== Sorbitol dehydrogenase (5574403) in Aedes aegypti ==

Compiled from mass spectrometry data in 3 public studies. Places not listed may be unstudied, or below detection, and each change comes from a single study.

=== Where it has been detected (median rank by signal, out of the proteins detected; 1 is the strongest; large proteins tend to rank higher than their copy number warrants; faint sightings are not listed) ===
testis (Aedes aegypti with Wolbachia pipientis)  no. 220 of 2400 (1 study)
larva  no. 200 of 860 (1 study)
midgut  no. 590 of 2900 (1 study)

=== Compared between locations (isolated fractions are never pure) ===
Aedes aegypti; early embryo vs testis: 30-fold lower (n=3)